== accA, Acetyl-coenzyme A carboxylase carboxyl transferase subunit alpha, Helicobacter pylori [Q9ZLS3] ==

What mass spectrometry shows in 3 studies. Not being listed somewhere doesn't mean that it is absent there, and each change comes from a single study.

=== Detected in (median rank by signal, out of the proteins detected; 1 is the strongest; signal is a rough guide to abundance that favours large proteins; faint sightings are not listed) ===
cultured cells — #410 of 1100 (3 studies, 400 to 580)

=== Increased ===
trypsin shaving vs no trypsin, 10 min, unfixed cells — shaving supernatant of live Helicobacter pylori strain J99 cells — 7.7x (n=4)
trypsin shaving vs no trypsin, 20 min, unfixed cells — shaving supernatant of live Helicobacter pylori strain J99 cells — 7.5x (n=4)
trypsin shaving vs no trypsin, 30 min, unfixed cells — shaving supernatant of live Helicobacter pylori strain J99 cells — 9.2x (n=4)
trypsin shaving vs no trypsin, 10 min, PFA-fixed cells — shaving supernatant of live Helicobacter pylori strain J99 cells — 2.1x (n=4); this study has 2 more such comparisons